# Homo sapiens TERF2 (Telomeric repeat-binding factor 2) (entries 1 to 244 of 488)

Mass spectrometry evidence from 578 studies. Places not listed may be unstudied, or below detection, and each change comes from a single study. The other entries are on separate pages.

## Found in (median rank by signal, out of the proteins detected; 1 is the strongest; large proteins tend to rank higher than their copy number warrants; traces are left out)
- JJN-3 cells: rank 380 of 8400 (1 study)
- NALM-6 cells: rank 1100 of 8100 (1 study)
- neurons: rank 940 of 5800 (1 study)
- LP-1 cells: rank 1200 of 8100 (1 study)
- cervical squamous cell carcinoma cells: rank 1200 of 6300 (1 study)
- double-positive cells: rank 1200 of 5800 (1 study)
- iPSC-derived neural cells: rank 1400 of 8300 (1 study)
- NCI-H929 cells: rank 1500 of 8500 (1 study)
- TEX cells: rank 1400 of 6800 (1 study)
- telencephalic organoids: rank 1300 of 5900 (1 study)
- OPM-2 cells: rank 1500 of 8100 (1 study)
- acute myeloid leukemia cells: rank 1200 of 4300 (1 study)
- B cells: rank 1400 of 4900 (2 studies, 1200 to 1700)
- CD4+ T cells: rank 1800 of 7700 (3 studies, 1400 to 2000)
- B-ALL cells: rank 910 of 1800 (1 study)
- CD4+ CAR-T cells: rank 1500 of 5100 (1 study)
- MO3.13 cells: rank 880 of 1700 (1 study)
- iPSC-derived neuronal cells: rank 1900 of 7600 (1 study)
- LS1034 cells: rank 2000 of 7900 (1 study)
- CD8+ CAR-T cells: rank 1800 of 6400 (1 study)
- A549 cells (Homo sapiens with Influenza B virus): rank 1600 of 5300 (1 study)
- 1BR3-hTERT cells: rank 1900 of 7400 (1 study)
- Burkitt lymphoma tumor: rank 1600 of 4900 (1 study)
- peripheral blood leukocytes: rank 1500 of 4100 (1 study)
- KM12 cells: rank 1700 of 5500 (2 studies)
- mobilized peripheral blood CD34+ cells: rank 2100 of 8300 (1 study)
- ovarian tumor: rank 2200 of 8900 (1 study)
- medulloblastoma tumor: rank 2200 of 8300 (1 study)
- AML blasts: rank 1800 of 5800 (2 studies, 1400 to 2200)
- A549 cells (Homo sapiens with Simian adenovirus Y25 with Severe acute respiratory syndrome coronavirus 2): rank 1900 of 6400 (1 study)
- PSN1 cells: rank 2300 of 8900 (1 study)
- T2 cells: rank 1700 of 4700 (1 study)
- leukemic stem/progenitor cells: rank 2200 of 7800 (1 study)
- MOLT-4 cells: rank 1800 of 5600 (2 studies, 1700 to 2000)
- naive T cells: rank 1800 of 5400 (1 study)
- HMy2.C1R cells: rank 2200 of 7700 (1 study)
- JeKo-1 cells: rank 1900 of 5500 (1 study)
- SW480 and SW620 cells: rank 1500 of 3700 (1 study)
- Ramos cells: rank 1900 of 5500 (4 studies, 1600 to 2200)
- LS180 cells: rank 2700 of 11000 (1 study)
- pluripotent stem cell-derived neurons: rank 1600 of 4100 (1 study)
- cortical plate: rank 1300 of 2600 (1 study)
- SNU-C5 cells (Homo sapiens with Escherichia coli): rank 2500 of 9100 (1 study)
- KBM-7 cells: rank 2300 of 7500 (1 study)
- KYSE-270 cells: rank 2400 of 8300 (1 study)
- OCI-Ly1 cells: rank 2300 of 7900 (1 study)
- cultured breast cell line: rank 2200 of 6900 (1 study)
- CHP-212 cells: rank 1200 of 1900 (1 study)
- SW620 cells: rank 2200 of 6700 (4 studies, 1700 to 2500)
- RC-K8 cells: rank 2400 of 7800 (1 study)
- mammary xenograft tumor (Homo sapiens with Mus musculus): rank 2400 of 8100 (1 study)
- SNU-C5 cells: rank 2400 of 8000 (1 study)
- memory T cells: rank 2100 of 5500 (1 study)
- T-ALL cells: rank 2000 of 4800 (2 studies, 1200 to 2700)
- SK-N-BE(2) cells (Homo sapiens with Human alphaherpesvirus 3): rank 2100 of 5600 (1 study)
- iPSC-derived dopaminergic neurons: rank 2700 of 8800 (1 study)
- Jurkat cells: rank 2300 of 6500 (15 studies, middle half 2100 to 2900)
- regulatory T cells: rank 1600 of 3100 (1 study)
- pancreatic cancer cells: rank 2400 of 7000 (2 studies, 2300 to 2500)
- ERα-CALUX cells: rank 2000 of 4700 (1 study)
- CD34+ hematopoietic stem/progenitor cells: rank 2400 of 7000 (1 study)
- RPMI-8226 cells: rank 2300 of 6200 (2 studies, 2100 to 2500)
- EBC-1 cells: rank 2400 of 7100 (1 study)
- medulloblastoma: rank 2500 of 7700 (2 studies, 2100 to 3000)
- CD8+ T cells: rank 1500 of 2600 (1 study)
- thymus: rank 1600 of 3100 (1 study)
- peripheral blood AML blasts: rank 2200 of 5500 (1 study)
- spleen: rank 1700 of 3200 (1 study)
- HFFF-TERT fibroblasts (Homo sapiens with Human betaherpesvirus 5): rank 2500 of 7000 (2 studies, 2400 to 2600)
- HL-60 cells: rank 2300 of 5700 (3 studies, 1500 to 2800)
- peripheral blood mononuclear cells: rank 2400 of 6100 (4 studies, 1900 to 3100)
- HEK293T cells (Homo sapiens with Severe acute respiratory syndrome coronavirus 2): rank 2200 of 5200 (1 study)
- conventional CD4+ T cells: rank 1700 of 3000 (1 study)
- H460 cells: rank 2500 of 6500 (1 study)
- HCT116 cells: rank 2300 of 5700 (29 studies, middle half 2100 to 2800)
- KM12L4a cells: rank 2300 of 5600 (1 study)
- cerebral organoids: rank 2600 of 7200 (4 studies, 2100 to 4400)
- peripheral blood leukemia cells: rank 2300 of 5600 (3 studies, 2300 to 2400)
- breast: rank 2500 of 6600 (2 studies, 1400 to 3600)
- fibroblasts (Homo sapiens with human cytomegalovirus): rank 2500 of 6600 (1 study)
- neural progenitor cells: rank 2700 of 7300 (3 studies, 1500 to 3400)
- NB1 cells: rank 2800 of 8300 (2 studies, 2000 to 3700)
- HFFF-TERT fibroblasts (Homo sapiens with human cytomegalovirus): rank 2400 of 5800 (1 study)
- SiHa cells (Homo sapiens with Human papillomavirus type 16): rank 2000 of 3900 (1 study)
- prostate cancer cells: rank 2900 of 8400 (2 studies, 2800 to 3000)
- HEL92.1.7 cells: rank 2400 of 5800 (1 study)
- chronic lymphocytic leukemia cells: rank 2000 of 3800 (3 studies, 1600 to 2500)
- THP-1 macrophages: rank 2300 of 5200 (2 studies, 1200 to 3400)
- Merkel cell carcinoma xenograft tumor (Homo sapiens with Mus musculus): rank 3300 of 11000 (1 study)
- giant cell tumor of bone cells: rank 2700 of 7000 (1 study)
- NB4 cells: rank 2300 of 4900 (2 studies, 2100 to 2500)
- osteosarcoma cells: rank 2700 of 7100 (1 study)
- Huh7 cells (Homo sapiens with SARS coronavirus): rank 2600 of 6500 (1 study)
- Flp-In T-REx 293 cells: rank 3000 of 8300 (1 study)
- SK-MEL-147 cells: rank 2900 of 8000 (1 study)
- induced neurons: rank 2900 of 7600 (3 studies, 2800 to 3900)
- MKL-1 cells (Homo sapiens with Merkel cell polyomavirus): rank 2100 of 3900 (1 study)
- SK-N-BE(2)-C cells: rank 2300 of 4700 (1 study)
- A549 cells (Homo sapiens with Influenza A virus): rank 3100 of 8800 (2 studies, 1200 to 4900)
- colon cancer cells: rank 2600 of 6100 (1 study)
- SET-2 cells: rank 2500 of 5900 (1 study)
- RS4;11 cells: rank 2500 of 5800 (1 study)
- frontal lobe: rank 1800 of 2900 (1 study)
- D283 Med cells: rank 3200 of 9600 (1 study)
- HSMM-C3 cells: rank 2100 of 4100 (1 study)
- ML-2 cells: rank 2500 of 5800 (1 study)
- prostate tumor orthograft (Homo sapiens with Mus musculus): rank 1800 of 3000 (1 study)
- Huh7 cells (Homo sapiens with MERS coronavirus): rank 2800 of 6900 (1 study)
- LS174T cells: rank 2600 of 6000 (1 study)
- TT cells: rank 3000 of 8100 (1 study)
- iPSC-derived neurons: rank 2800 of 6900 (5 studies, 2000 to 4300)
- PLB-985 cells: rank 2600 of 5900 (1 study)
- neural stem cells: rank 3100 of 8400 (2 studies, 2200 to 4100)
- CD3+ T cells: rank 1900 of 3100 (1 study)
- head and neck squamous cell carcinoma tumor: rank 3300 of 9200 (1 study)
- K562 cells: rank 2900 of 7000 (15 studies, middle half 2500 to 3700)
- RD cells (Homo sapiens with Enterovirus A71): rank 1800 of 2600 (1 study)
- ventricular zone: rank 1800 of 2600 (1 study)
- RH36 cells: rank 2300 of 4300 (1 study)
- SK-N-BE(2) cells: rank 2800 of 6600 (2 studies, 2200 to 3500)
- U2OS cells: rank 2900 of 6700 (11 studies, middle half 2800 to 3500)
- SU.86.86 cells: rank 3100 of 7900 (1 study)
- COR-L24 cells: rank 3200 of 8500 (1 study)
- SKM-1 cells: rank 2700 of 6000 (1 study)
- OVCAR-8 cells: rank 2800 of 6300 (2 studies, 1900 to 3800)
- MV4-11 cells: rank 2800 of 6300 (6 studies, 1800 to 3400)
- MM.1S cells: rank 2700 of 5600 (8 studies, middle half 2300 to 3000)
- stem cell-derived cerebral organoids: rank 2600 of 5600 (1 study)
- melanoma: rank 3100 of 7400 (2 studies, 2300 to 3800)
- tonsil: rank 2500 of 5000 (1 study)
- BE(2)-C cells: rank 2600 of 5400 (2 studies, 2200 to 3000)
- CD34+ bone marrow cells: rank 2300 of 4100 (1 study)
- SIG-M5 cells: rank 2700 of 5800 (1 study)
- OCI-AML2 cells: rank 2600 of 5200 (2 studies, 2500 to 2700)
- CD4+CCR6+ T cells: rank 2600 of 5000 (1 study)
- SH-SY5Y cells: rank 3200 of 8000 (10 studies, middle half 3000 to 3800)
- THP-1 cells: rank 2700 of 5500 (12 studies, middle half 2400 to 3300)
- OCI-AML5 cells: rank 2800 of 5900 (1 study)
- WaGa cells (Homo sapiens with Merkel cell polyomavirus): rank 2300 of 4200 (1 study)
- AML cells: rank 2700 of 5700 (3 studies, 2600 to 3100)
- T-REx-293 cells: rank 3100 of 7100 (2 studies, 3000 to 3200)
- HEK293T cells: rank 2900 of 6400 (26 studies, middle half 2400 to 3600)
- P12-ICHIKAWA cells: rank 2100 of 3300 (1 study)
- BT-20 cells: rank 3300 of 8100 (1 study)
- RD cells: rank 3200 of 7700 (2 studies, 2400 to 4100)
- SEM cells: rank 3300 of 8100 (1 study)
- activated CD4+ T cells: rank 2200 of 3400 (1 study)
- OE33 cells: rank 2700 of 5500 (1 study)
- Kasumi-1 cells: rank 2500 of 4500 (3 studies, 2300 to 3000)
- DAOY cells: rank 3100 of 7000 (1 study)
- 22Rv1 cells: rank 3000 of 6300 (4 studies, 2500 to 4200)
- KG-1a cells: rank 2900 of 6000 (1 study)
- OCI-AML3 cells: rank 2700 of 5200 (2 studies, 2500 to 3000)
- HEK293 Flp-In cells: rank 3500 of 8400 (1 study)
- bone marrow mesenchymal stem cells: rank 3200 of 7100 (1 study)
- liver: rank 3000 of 6100 (3 studies, 2300 to 3000)
- PeTa cells: rank 2300 of 3700 (1 study)
- VL-17A cells: rank 3000 of 6100 (1 study)
- MEL202 R625G-DEG cells: rank 3400 of 7900 (1 study)
- induced regulatory T cells: rank 2200 of 3500 (1 study)
- low-density neutrophils: rank 2200 of 3200 (1 study)
- T cells: rank 2600 of 4600 (4 studies, 2100 to 3000)
- A375 cells: rank 3000 of 6100 (10 studies, middle half 2900 to 3400)
- UT-7 cells: rank 2900 of 5900 (1 study)
- fibroblasts (Homo sapiens with Human betaherpesvirus 5): rank 3200 of 6900 (1 study)
- SW1990 cells: rank 3200 of 7000 (1 study)
- cultured cancer cells: rank 3500 of 8300 (1 study)
- U-937 cells: rank 3100 of 6400 (3 studies, 2400 to 3600)
- colorectal adenoma: rank 3100 of 6300 (2 studies, 2600 to 3600)
- MD55A3 cells: rank 3400 of 7700 (1 study)
- embryonic stem cells: rank 3300 of 7200 (5 studies, 2900 to 4400)
- SD-1 cells: rank 3000 of 5700 (1 study)
- KARPAS-45 cells: rank 2300 of 3400 (1 study)
- hTERT RPE-1 cells: rank 3300 of 7100 (1 study)
- iPSC-derived microglia: rank 3200 of 6700 (2 studies, 3000 to 3400)
- PL-21 cells: rank 3000 of 5700 (1 study)
- CCRF-CEM cells: rank 2400 of 3600 (1 study)
- SW480 cells: rank 3300 of 6900 (7 studies, 1700 to 3900)
- A1847 cells: rank 2600 of 4400 (1 study)
- LM2 cells: rank 3400 of 7400 (1 study)
- EOL-1 cells: rank 3000 of 5900 (1 study)
- PANC-1 cells: rank 3400 of 7200 (2 studies, 1800 to 4900)
- MIA PaCa-2 cells: rank 3100 of 6100 (7 studies, 2400 to 3700)
- Huh7 cells (Homo sapiens with Severe acute respiratory syndrome coronavirus 2): rank 3500 of 7600 (1 study)
- A549-ACE2 cells: rank 2900 of 5100 (3 studies, 1400 to 3100)
- articular chondrocytes: rank 3400 of 7200 (1 study)
- ovarian clear cell carcinoma cells: rank 3100 of 6100 (1 study)
- lymphoma cell lines: rank 3800 of 9100 (1 study)
- NCI-H1975 cells: rank 3600 of 7900 (1 study)
- MOLM-13 cells: rank 3500 of 7600 (2 studies, 3100 to 3900)
- cancer cell lines: rank 3300 of 6900 (2 studies, 3200 to 3400)
- HLE-B3 cells: rank 2700 of 4600 (1 study)
- HEK293 cells: rank 3400 of 7100 (28 studies, middle half 2600 to 3900)
- fibroblasts (Homo sapiens with Murine respirovirus): rank 3500 of 7300 (1 study)
- iPSC-derived cardiomyocytes: rank 3800 of 8600 (2 studies, 3200 to 4300)
- K029A cells: rank 3300 of 6600 (1 study)
- A549 cells (Homo sapiens with Human adenovirus C serotype 5): rank 3000 of 5600 (1 study)
- 293T cells (Homo sapiens with Severe acute respiratory syndrome coronavirus 2): rank 3500 of 7600 (1 study)
- pluripotent stem cells: rank 3100 of 5600 (1 study)
- 293T cells: rank 3500 of 7600 (1 study)
- MAST109 cells: rank 3800 of 8700 (1 study)
- KG-1 cells: rank 3200 of 6000 (1 study)
- AMO-1 cells: rank 3000 of 5300 (1 study)
- AsPC-1 cells: rank 3300 of 6700 (1 study)
- monocytes: rank 2400 of 3400 (1 study)
- 1321N1 cells: rank 4300 of 11000 (1 study)
- NCI-H2030 cells: rank 3300 of 6500 (2 studies, 3200 to 3400)
- MDA-MB-231 cells: rank 3300 of 6400 (11 studies, middle half 2700 to 4200)
- fibroblasts: rank 3500 of 7300 (3 studies, 3500 to 4300)
- dermal fibroblasts: rank 3100 of 5900 (3 studies, 2300 to 5400)
- A549 cells: rank 3500 of 7200 (19 studies, middle half 3200 to 3700)
- HaCaT cells: rank 3500 of 7100 (4 studies, 2500 to 3900)
- SK-MEL-2 cells: rank 3700 of 8000 (1 study)
- neuroblastoma cells: rank 2600 of 3800 (1 study)
- T47D cells: rank 3100 of 5700 (4 studies, 2300 to 3800)
- Huh7 cells: rank 3600 of 7500 (8 studies, middle half 3300 to 3800)
- MCF7 and T47D cells: rank 3600 of 7400 (1 study)
- MDA-MB-468 cells: rank 3800 of 8200 (2 studies, 3700 to 3800)
- NCI-H1568 cells: rank 3500 of 7200 (1 study)
- HCC1937 cells: rank 2700 of 4100 (1 study)
- embryoid bodies: rank 3500 of 7200 (1 study)
- patient-derived glioblastoma cells: rank 2700 of 4100 (1 study)
- SW1463 cells: rank 3900 of 8600 (1 study)
- iPSC-derived cardioids: rank 2800 of 4600 (1 study)
- RKO cells: rank 3600 of 7100 (4 studies, 2300 to 4000)
- H441 cells: rank 3700 of 7700 (2 studies, 2800 to 4600)
- PNT1A cells: rank 3100 of 5300 (1 study)
- blood neutrophils: rank 2900 of 4500 (3 studies, 1700 to 3200)
- A549-ACE2 cells (Homo sapiens with Severe acute respiratory syndrome coronavirus 2): rank 3100 of 5200 (3 studies, 1500 to 3200)
- prostate cancer organoids: rank 3600 of 7100 (1 study)
- H1299 cells: rank 3300 of 5900 (2 studies, 2800 to 3800)
- KM12SM cells: rank 3500 of 6700 (1 study)
- HaCaT cells (Homo sapiens with Human alphaherpesvirus 1): rank 3300 of 5800 (1 study)
- MEG-01 cells: rank 3700 of 7300 (2 studies, 3100 to 4200)
- OECM-1 cells: rank 3500 of 6700 (1 study)
- HFFF-TERT fibroblasts: rank 3600 of 6900 (2 studies, 3300 to 3800)
- skin-derived mast cells: rank 2800 of 4100 (1 study)
- BT-549 cells: rank 3700 of 7200 (2 studies, 3600 to 3800)
- iPSC-derived cardiac cells: rank 3600 of 6800 (1 study)
- cortical organoids: rank 3000 of 4900 (3 studies, 2200 to 3300)
- metastatic pancreatic ductal adenocarcinoma tumor: rank 3600 of 7000 (1 study)
- iPSC-derived cortical neurons: rank 3200 of 5500 (2 studies)
- Flp-In 293 cells: rank 3800 of 7700 (1 study)
- N/TERT-1 keratinocytes: rank 3600 of 6900 (1 study)